Amuc_1611 – Ferredoxin, Akkermansia muciniphila [B2ULY7]

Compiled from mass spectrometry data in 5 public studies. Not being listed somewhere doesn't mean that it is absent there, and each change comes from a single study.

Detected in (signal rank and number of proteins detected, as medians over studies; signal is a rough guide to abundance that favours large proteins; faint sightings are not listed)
cultured cells  #170 of 710 (3 studies, 120 to 180)
feces (Mus musculus with Bacteroides caecimuris with Akkermansia muciniphila)  #1300 of 3900 (1 study)

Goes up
added Akkermansia muciniphila vs Bacteroides caecimuris alone, in control mice, in feces of gnotobiotic mice colonized with Bacteroides caecimuris: quantified only in wild type, +Akkermansia (n=6)
added Akkermansia muciniphila vs Bacteroides caecimuris alone, in Hsp60-deleted mice, in feces of gnotobiotic mice colonized with Bacteroides caecimuris: quantified only in Hsp60 deletion, +Akkermansia (n=6)

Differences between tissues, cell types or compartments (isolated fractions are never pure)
extracellular vesicles vs EV-free supernatant, in secreted fractions of Akkermansia muciniphila culture medium: 2.3× lower (n=3)